## Probable G-protein coupled receptor 132 (Gpr132) in Mus musculus

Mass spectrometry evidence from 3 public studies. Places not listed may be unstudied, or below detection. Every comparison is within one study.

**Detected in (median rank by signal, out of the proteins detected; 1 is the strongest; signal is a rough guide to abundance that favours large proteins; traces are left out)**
* blood progenitor cells	#5800 of 8300 (1 study)

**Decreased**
* TLR9 ligand added vs none, in wild-type B cells stimulated with anti-IgM and anti-CD40 — splenic CD23+ B cells from mice, purified and stimulated in vitro — 1.5x (n=4)
* TLR9 ligand added vs none, in Rock1 knockout B cells stimulated with anti-IgM and anti-CD40 — splenic CD23+ B cells from mice, purified and stimulated in vitro — 1.5x (n=4)
* PD184352 (2 uM) vs no inhibitor, both GP33-stimulated for 24 h — CD8 T cells sorted from lymph nodes of P14 TCR-transgenic mice after in vitro peptide stimulation — 2.6x (n=3)